ymc1 – Glutamate/glycine mitochondrial carrier ymc1 in Schizosaccharomyces pombe [Q10248]

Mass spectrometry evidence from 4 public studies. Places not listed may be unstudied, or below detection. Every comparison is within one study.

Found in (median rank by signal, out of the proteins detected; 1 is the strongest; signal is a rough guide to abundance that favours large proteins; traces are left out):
* cultured cells; #1300 of 2400 (3 studies, 1100 to 1600)

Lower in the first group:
* thiamine (3 h, slp1 repression) vs no thiamine (3 h) [fission yeast p41-nmt1:slp1 cells grown in EMM]: 1.6-fold (n=4)
* thiamine (4 h, slp1 repression) vs 0 h [fission yeast p41-nmt1:slp1 cells grown in EMM]: 2.4-fold (n=4)
* thiamine (5 h, slp1 repression) vs 0 h [fission yeast p41-nmt1:slp1 cells grown in EMM]: 2.9-fold (n=4)
* phosphate-free medium for 8 h vs before starvation [Schizosaccharomyces pombe whole-cell lysates]: 1.4-fold
* phosphate-free medium for 12 h vs before starvation [Schizosaccharomyces pombe whole-cell lysates]: 1.4-fold
* phosphate-free medium for 24 h vs before starvation [Schizosaccharomyces pombe whole-cell lysates]: 1.7-fold